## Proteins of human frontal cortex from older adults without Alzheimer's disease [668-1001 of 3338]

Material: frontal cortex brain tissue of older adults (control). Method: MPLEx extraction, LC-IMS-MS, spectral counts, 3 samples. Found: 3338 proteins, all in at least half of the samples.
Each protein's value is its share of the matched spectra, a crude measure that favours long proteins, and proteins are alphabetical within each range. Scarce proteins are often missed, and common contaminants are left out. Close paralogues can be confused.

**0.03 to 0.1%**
{"Gene": "ADAM22", "Protein id": "Q9P0K1"}
{"Gene": "AFG3L2", "Protein id": "Q9Y4W6"}
{"Gene": "AK1", "Protein id": "P00568"}
{"Gene": "AK4", "Protein id": "P27144"}
{"Gene": "ALAD", "Protein id": "P13716"}
{"Gene": "ARPC3", "Protein id": "O15145"}
{"Gene": "ATG7", "Protein id": "O95352"}
{"Gene": "ATP5PB", "Protein id": "P24539"}
{"Gene": "CAPZA2", "Protein id": "P47755"}
{"Gene": "CAPZB", "Protein id": "P47756"}
{"Gene": "CASKIN1", "Protein id": "Q8WXD9"}
{"Gene": "CAT", "Protein id": "P04040"}
{"Gene": "CLIC4", "Protein id": "Q9Y696"}
{"Gene": "CNTN2", "Protein id": "Q02246"}
{"Gene": "COPS8", "Protein id": "Q99627"}
{"Gene": "CORO1C", "Protein id": "Q9ULV4"}
{"Gene": "COX6B1", "Protein id": "P14854"}
{"Gene": "COX7A2", "Protein id": "P14406"}
{"Gene": "CRIP2", "Protein id": "P52943"}
{"Gene": "CRKL", "Protein id": "P46109"}
{"Gene": "CRYZ", "Protein id": "Q08257"}
{"Gene": "CSE1L", "Protein id": "P55060"}
{"Gene": "CTNND1", "Protein id": "O60716"}
{"Gene": "CTSB", "Protein id": "P07858"}
{"Gene": "CUL3", "Protein id": "Q13618"}
{"Gene": "CYCS", "Protein id": "P99999"}
{"Gene": "DDX17", "Protein id": "Q92841"}
{"Gene": "DHX9", "Protein id": "Q08211"}
{"Gene": "DNAJA2", "Protein id": "O60884"}
{"Gene": "ENDOD1", "Protein id": "O94919"}
{"Gene": "EPB41L2", "Protein id": "O43491"}
{"Gene": "EPHA4", "Protein id": "P54764"}
{"Gene": "ERP29", "Protein id": "P30040"}
{"Gene": "ESYT1", "Protein id": "Q9BSJ8"}
{"Gene": "FKBP4", "Protein id": "Q02790"}
{"Gene": "GMFB", "Protein id": "P60983"}
{"Gene": "GNG2", "Protein id": "P59768"}
{"Gene": "GPX1", "Protein id": "P07203"}
{"Gene": "GRB2", "Protein id": "P62993"}
{"Gene": "GSTP1", "Protein id": "P09211"}
{"Gene": "HIBADH", "Protein id": "P31937"}
{"Gene": "HIBCH", "Protein id": "Q6NVY1"}
{"Gene": "HSD17B4", "Protein id": "P51659"}
{"Gene": "HSPB1", "Protein id": "P04792"}
{"Gene": "HSPE1", "Protein id": "P61604"}
{"Gene": "IDH1", "Protein id": "O75874"}
{"Gene": "ILF3", "Protein id": "Q12906"}
{"Gene": "IPO7", "Protein id": "O95373"}
{"Gene": "ITSN1", "Protein id": "Q15811"}
{"Gene": "KHSRP", "Protein id": "Q92945"}
{"Gene": "KIAA0513", "Protein id": "O60268"}
{"Gene": "KIF2A", "Protein id": "O00139"}
{"Gene": "LLGL1", "Protein id": "Q15334"}
{"Gene": "LMNB2", "Protein id": "Q03252"}
{"Gene": "MAP1S", "Protein id": "Q66K74"}
{"Gene": "MAP2K4", "Protein id": "P45985"}
{"Gene": "MAP4", "Protein id": "P27816"}
{"Gene": "MGLL", "Protein id": "Q99685"}
{"Gene": "MTOR", "Protein id": "P42345"}
{"Gene": "NAP1L1", "Protein id": "P55209"}
{"Gene": "NAXD", "Protein id": "Q8IW45"}
{"Gene": "NCL", "Protein id": "P19338"}
{"Gene": "NDRG1", "Protein id": "Q92597"}
{"Gene": "NDRG4", "Protein id": "Q9ULP0"}
{"Gene": "NDUFB9", "Protein id": "Q9Y6M9"}
{"Gene": "NDUFS4", "Protein id": "O43181"}
{"Gene": "NECAB2", "Protein id": "Q7Z6G3"}
{"Gene": "NHERF1", "Protein id": "O14745"}
{"Gene": "NIPSNAP2", "Protein id": "O75323"}
{"Gene": "NPM1", "Protein id": "P06748"}
{"Gene": "NSFL1C", "Protein id": "Q9UNZ2"}
{"Gene": "NTM", "Protein id": "Q9P121"}
{"Gene": "OSBPL1A", "Protein id": "Q9BXW6"}
{"Gene": "OTUB1", "Protein id": "Q96FW1"}
{"Gene": "PCSK1_HUMAN", "Protein id": "PCSK1_HUMAN"}
{"Gene": "PGLS", "Protein id": "O95336"}
{"Gene": "PHB2", "Protein id": "Q99623"}
{"Gene": "PIN1", "Protein id": "Q13526"}
{"Gene": "PIP4K2B", "Protein id": "P78356"}
{"Gene": "PIP5K1C", "Protein id": "O60331"}
{"Gene": "PITRM1", "Protein id": "Q5JRX3"}
{"Gene": "PLCD1", "Protein id": "P51178"}
{"Gene": "PPA1", "Protein id": "Q15181"}
{"Gene": "PPIB", "Protein id": "P23284"}
{"Gene": "PPM1A", "Protein id": "P35813"}
{"Gene": "PPM1H", "Protein id": "Q9ULR3"}
{"Gene": "PPP1CB", "Protein id": "P62140"}
{"Gene": "PPP2R2A", "Protein id": "P63151"}
{"Gene": "PRKCA", "Protein id": "P17252"}
{"Gene": "PSMA4", "Protein id": "P25789"}
{"Gene": "PTK2B", "Protein id": "Q14289"}
{"Gene": "PTPA", "Protein id": "Q15257"}
{"Gene": "PTPRS", "Protein id": "Q13332"}
{"Gene": "RAB14", "Protein id": "P61106"}
{"Gene": "RAB3GAP1", "Protein id": "Q15042"}
{"Gene": "RACK1", "Protein id": "P63244"}
{"Gene": "RAP1A", "Protein id": "P62834"}
{"Gene": "RAP1GAP", "Protein id": "P47736"}
{"Gene": "RAP2A", "Protein id": "P10114"}
{"Gene": "RELCH", "Protein id": "Q9P260"}
{"Gene": "RPSA", "Protein id": "P08865"}
{"Gene": "SDCBP", "Protein id": "O00560"}
{"Gene": "SELENBP1", "Protein id": "Q13228"}
{"Gene": "SEPTIN6", "Protein id": "Q14141"}
{"Gene": "SFXN3", "Protein id": "Q9BWM7"}
{"Gene": "SLC25A5", "Protein id": "P05141"}
{"Gene": "SRI", "Protein id": "P30626"}
{"Gene": "SSBP1", "Protein id": "Q04837"}
{"Gene": "SUCLG1", "Protein id": "P53597"}
{"Gene": "TBCB", "Protein id": "Q99426"}
{"Gene": "TBCD", "Protein id": "Q9BTW9"}
{"Gene": "TPM1", "Protein id": "P09493"}
{"Gene": "TPRG1L", "Protein id": "Q5T0D9"}
{"Gene": "TPT1", "Protein id": "P13693"}
{"Gene": "UBE2N", "Protein id": "P61088"}
{"Gene": "UBQLN1", "Protein id": "Q9UMX0"}
{"Gene": "UNC13A", "Protein id": "Q9UPW8"}
{"Gene": "VAPA", "Protein id": "Q9P0L0"}
{"Gene": "WDR47", "Protein id": "O94967"}
{"Gene": "XPNPEP1", "Protein id": "Q9NQW7"}
{"Gene": "XPO1", "Protein id": "O14980"}
{"Gene": "XPO7", "Protein id": "Q9UIA9"}

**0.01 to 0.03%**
{"Symbol": "ABI2", "Accession": "Q9NYB9"}
{"Symbol": "ACAA1", "Accession": "P09110"}
{"Symbol": "ACOT1/ACOT2", "Accession": "Q86TX2"}
{"Symbol": "ACSL3", "Accession": "O95573"}
{"Symbol": "ACSL6", "Accession": "Q9UKU0"}
{"Symbol": "ACTR3B", "Accession": "Q9P1U1"}
{"Symbol": "ADGRL1", "Accession": "O94910"}
{"Symbol": "AGK", "Accession": "Q53H12"}
{"Symbol": "AHCY", "Accession": "P23526"}
{"Symbol": "AHSA1", "Accession": "O95433"}
{"Symbol": "AIFM1", "Accession": "O95831"}
{"Symbol": "AK3", "Accession": "Q9UIJ7"}
{"Symbol": "AKR1A1", "Accession": "P14550"}
{"Symbol": "AKR7A2", "Accession": "O43488"}
{"Symbol": "ANXA2", "Accession": "P07355"}
{"Symbol": "ANXA7", "Accession": "P20073"}
{"Symbol": "APEH", "Accession": "P13798"}
{"Symbol": "APLP1", "Accession": "P51693"}
{"Symbol": "APMAP", "Accession": "Q9HDC9"}
{"Symbol": "APPL1", "Accession": "Q9UKG1"}
{"Symbol": "AQP4", "Accession": "P55087"}
{"Symbol": "ARFGAP1", "Accession": "Q8N6T3"}
{"Symbol": "ARL3", "Accession": "P36405"}
{"Symbol": "ARPC4", "Accession": "P59998"}
{"Symbol": "ASAH1", "Accession": "Q13510"}
{"Symbol": "ATP5ME", "Accession": "P56385"}
{"Symbol": "ATP5MG", "Accession": "O75964"}
{"Symbol": "ATP6V1D", "Accession": "Q9Y5K8"}
{"Symbol": "BCL2L13", "Accession": "Q9BXK5"}
{"Symbol": "BDH1", "Accession": "Q02338"}
{"Symbol": "BGN", "Accession": "P21810"}
{"Symbol": "CACYBP", "Accession": "Q9HB71"}
{"Symbol": "CADM1", "Accession": "Q9BY67"}
{"Symbol": "CADM4", "Accession": "Q8NFZ8"}
{"Symbol": "CAPN1", "Accession": "P07384"}
{"Symbol": "CAPN2", "Accession": "P17655"}
{"Symbol": "CAPNS1", "Accession": "P04632"}
{"Symbol": "CCDC6", "Accession": "Q16204"}
{"Symbol": "CD81", "Accession": "P60033"}
{"Symbol": "CDH2", "Accession": "P19022"}
{"Symbol": "CDK5", "Accession": "Q00535"}
{"Symbol": "CEP170B", "Accession": "Q9Y4F5"}
{"Symbol": "CFL2", "Accession": "Q9Y281"}
{"Symbol": "CLASP1", "Accession": "Q7Z460"}
{"Symbol": "CLSTN1", "Accession": "O94985"}
{"Symbol": "CMPK1", "Accession": "P30085"}
{"Symbol": "CNN3", "Accession": "Q15417"}
{"Symbol": "COMT", "Accession": "P21964"}
{"Symbol": "CORO1B", "Accession": "Q9BR76"}
{"Symbol": "CRYL1", "Accession": "Q9Y2S2"}
{"Symbol": "CSNK2A1", "Accession": "P68400"}
{"Symbol": "CUL5", "Accession": "Q93034"}
{"Symbol": "CYRIA", "Accession": "Q9H0Q0"}
{"Symbol": "DARS1", "Accession": "P14868"}
{"Symbol": "DBT", "Accession": "P11182"}
{"Symbol": "DCTN4", "Accession": "Q9UJW0"}
{"Symbol": "DCXR", "Accession": "Q7Z4W1"}
{"Symbol": "DDAH2", "Accession": "O95865"}
{"Symbol": "DDX39B", "Accession": "Q13838"}
{"Symbol": "DGLUCY", "Accession": "Q7Z3D6"}
{"Symbol": "DLG3", "Accession": "Q92796"}
{"Symbol": "DLST", "Accession": "P36957"}
{"Symbol": "DPP10", "Accession": "Q8N608"}
{"Symbol": "DYNLL2", "Accession": "Q96FJ2"}
{"Symbol": "ECH1", "Accession": "Q13011"}
{"Symbol": "EIF4B", "Accession": "P23588"}
{"Symbol": "EPHX1", "Accession": "P07099"}
{"Symbol": "ERC2", "Accession": "O15083"}
{"Symbol": "ETFB", "Accession": "P38117"}
{"Symbol": "FABP3", "Accession": "P05413"}
{"Symbol": "FABP5", "Accession": "Q01469"}
{"Symbol": "FGA", "Accession": "P02671"}
{"Symbol": "FHL1", "Accession": "Q13642"}
{"Symbol": "FYN", "Accession": "P06241"}
{"Symbol": "G3BP2", "Accession": "Q9UN86"}
{"Symbol": "G6PD", "Accession": "P11413"}
{"Symbol": "GABBR1", "Accession": "Q9UBS5"}
{"Symbol": "GAD2", "Accession": "Q05329"}
{"Symbol": "GART", "Accession": "P22102"}
{"Symbol": "GDAP1L1", "Accession": "Q96MZ0"}
{"Symbol": "GNA13", "Accession": "Q14344"}
{"Symbol": "GNAZ", "Accession": "P19086"}
{"Symbol": "GNB4", "Accession": "Q9HAV0"}
{"Symbol": "GNL1", "Accession": "P36915"}
{"Symbol": "GNPDA1", "Accession": "P46926"}
{"Symbol": "GSS", "Accession": "P48637"}
{"Symbol": "GSTT2B", "Accession": "P0CG30"}
{"Symbol": "HDHD2", "Accession": "Q9H0R4"}
{"Symbol": "HEBP1", "Accession": "Q9NRV9"}
{"Symbol": "HMOX2", "Accession": "P30519"}
{"Symbol": "HNRNPC", "Accession": "P07910"}
{"Symbol": "HNRNPR", "Accession": "O43390"}
{"Symbol": "HOMER1", "Accession": "Q86YM7"}
{"Symbol": "HPCA", "Accession": "P84074"}
{"Symbol": "HPX", "Accession": "P02790"}
{"Symbol": "HSPG2", "Accession": "P98160"}
{"Symbol": "IAH1", "Accession": "Q2TAA2"}
{"Symbol": "IGHA1", "Accession": "P01876"}
{"Symbol": "IGHG2", "Accession": "P01859"}
{"Symbol": "IGKC", "Accession": "P01834"}
{"Symbol": "IGSF21", "Accession": "Q96ID5"}
{"Symbol": "ISOC2", "Accession": "Q96AB3"}
{"Symbol": "KRAS", "Accession": "P01116"}
{"Symbol": "KTN1", "Accession": "Q86UP2"}
{"Symbol": "KYAT3", "Accession": "Q6YP21"}
{"Symbol": "LY6H", "Accession": "O94772"}
{"Symbol": "MACROH2A1", "Accession": "O75367"}
{"Symbol": "MAG", "Accession": "P20916"}
{"Symbol": "MAPK10", "Accession": "P53779"}
{"Symbol": "MAT2B", "Accession": "Q9NZL9"}
{"Symbol": "ME2", "Accession": "P23368"}
{"Symbol": "MINK1", "Accession": "Q8N4C8"}
{"Symbol": "MSN", "Accession": "P26038"}
{"Symbol": "MT-CO1", "Accession": "P00395"}
{"Symbol": "MTCH1", "Accession": "Q9NZJ7"}
{"Symbol": "MTX2", "Accession": "O75431"}
{"Symbol": "MYH11", "Accession": "P35749"}
{"Symbol": "MYL12A/MYL12B", "Accession": "P19105"}
{"Symbol": "NAGK", "Accession": "Q9UJ70"}
{"Symbol": "NANS", "Accession": "Q9NR45"}
{"Symbol": "NAP1L4", "Accession": "Q99733"}
{"Symbol": "NARS1", "Accession": "O43776"}
{"Symbol": "NCEH1", "Accession": "Q6PIU2"}
{"Symbol": "NCKIPSD", "Accession": "Q9NZQ3"}
{"Symbol": "NCS1", "Accession": "P62166"}
{"Symbol": "NDRG3", "Accession": "Q9UGV2"}
{"Symbol": "NDUFA12", "Accession": "Q9UI09"}
{"Symbol": "NDUFA8", "Accession": "P51970"}
{"Symbol": "NDUFB10", "Accession": "O96000"}
{"Symbol": "NECTIN1", "Accession": "Q15223"}
{"Symbol": "NFS1", "Accession": "Q9Y697"}
{"Symbol": "NIPSNAP3A", "Accession": "Q9UFN0"}
{"Symbol": "NME2", "Accession": "P22392"}
{"Symbol": "NPLOC4", "Accession": "Q8TAT6"}
{"Symbol": "NPTN", "Accession": "Q9Y639"}
{"Symbol": "NQO2", "Accession": "P16083"}
{"Symbol": "NRXN1", "Accession": "Q9ULB1"}
{"Symbol": "NRXN3", "Accession": "Q9Y4C0"}
{"Symbol": "NTRK2", "Accession": "Q16620"}
{"Symbol": "OAT", "Accession": "P04181"}
{"Symbol": "OCIAD1", "Accession": "Q9NX40"}
{"Symbol": "OMG", "Accession": "P23515"}
{"Symbol": "PA2G4", "Accession": "Q9UQ80"}
{"Symbol": "PAFAH1B2", "Accession": "P68402"}
{"Symbol": "PARP1", "Accession": "P09874"}
{"Symbol": "PCBP2", "Accession": "Q15366"}
{"Symbol": "PCCA", "Accession": "P05165"}
{"Symbol": "PCDH1", "Accession": "Q08174"}
{"Symbol": "PCYOX1", "Accession": "Q9UHG3"}
{"Symbol": "PDE1A", "Accession": "P54750"}
{"Symbol": "PFN1", "Accession": "P07737"}
{"Symbol": "PHYHIP", "Accession": "Q92561"}
{"Symbol": "PICALM", "Accession": "Q13492"}
{"Symbol": "PITHD1", "Accession": "Q9GZP4"}
{"Symbol": "PITPNA", "Accession": "Q00169"}
{"Symbol": "POTEE", "Accession": "Q6S8J3"}
{"Symbol": "PPME1", "Accession": "Q9Y570"}
{"Symbol": "PPP2R5D", "Accession": "Q14738"}
{"Symbol": "PPP2R5E", "Accession": "Q16537"}
{"Symbol": "PPP3CB", "Accession": "P16298"}
{"Symbol": "PPP5C", "Accession": "P53041"}
{"Symbol": "PRELP", "Accession": "P51888"}
{"Symbol": "PRKACA", "Accession": "P17612"}
{"Symbol": "PRKAR2A", "Accession": "P13861"}
{"Symbol": "PRKCSH", "Accession": "P14314"}
{"Symbol": "PRNP", "Accession": "P04156"}
{"Symbol": "PRPF19", "Accession": "Q9UMS4"}
{"Symbol": "PRPS1", "Accession": "P60891"}
{"Symbol": "PSMA1", "Accession": "P25786"}
{"Symbol": "PSMA2", "Accession": "P25787"}
{"Symbol": "PSMA7", "Accession": "O14818"}
{"Symbol": "PSMC1", "Accession": "P62191"}
{"Symbol": "PSMC5", "Accession": "P62195"}
{"Symbol": "PSMC6", "Accession": "P62333"}
{"Symbol": "PSMD1", "Accession": "Q99460"}
{"Symbol": "PSMD14", "Accession": "O00487"}
{"Symbol": "PSMD3", "Accession": "O43242"}
{"Symbol": "PTGES2", "Accession": "Q9H7Z7"}
{"Symbol": "PTGR1", "Accession": "Q14914"}
{"Symbol": "RAD23B", "Accession": "P54727"}
{"Symbol": "RAN", "Accession": "P62826"}
{"Symbol": "RANBP1", "Accession": "P43487"}
{"Symbol": "RAPGEF2", "Accession": "Q9Y4G8"}
{"Symbol": "RARS1", "Accession": "P54136"}
{"Symbol": "RASAL1", "Accession": "O95294"}
{"Symbol": "RCN2", "Accession": "Q14257"}
{"Symbol": "RPLP0", "Accession": "P05388"}
{"Symbol": "RPS7", "Accession": "P62081"}
{"Symbol": "SAMM50", "Accession": "Q9Y512"}
{"Symbol": "SCAI", "Accession": "Q8N9R8"}
{"Symbol": "SDHB", "Accession": "P21912"}
{"Symbol": "SEC23A", "Accession": "Q15436"}
{"Symbol": "SH3BGRL", "Accession": "O75368"}
{"Symbol": "SLC30A3", "Accession": "Q99726"}
{"Symbol": "SMS", "Accession": "P52788"}
{"Symbol": "SOD1", "Accession": "P00441"}
{"Symbol": "SPTB", "Accession": "P11277"}
{"Symbol": "ST13", "Accession": "P50502"}
{"Symbol": "STAM", "Accession": "Q92783"}
{"Symbol": "STOML2", "Accession": "Q9UJZ1"}
{"Symbol": "STRAP", "Accession": "Q9Y3F4"}
{"Symbol": "STXBP5", "Accession": "Q5T5C0"}
{"Symbol": "TALDO1", "Accession": "P37837"}
{"Symbol": "TINAGL1", "Accession": "Q9GZM7"}
{"Symbol": "TPD52", "Accession": "P55327"}
{"Symbol": "TXNL1", "Accession": "O43396"}
{"Symbol": "TXNRD1", "Accession": "Q16881"}
{"Symbol": "UBE2L3", "Accession": "P68036"}
{"Symbol": "VARS1", "Accession": "P26640"}
{"Symbol": "VAT1", "Accession": "Q99536"}
{"Symbol": "VBP1", "Accession": "P61758"}
{"Symbol": "WASL", "Accession": "O00401"}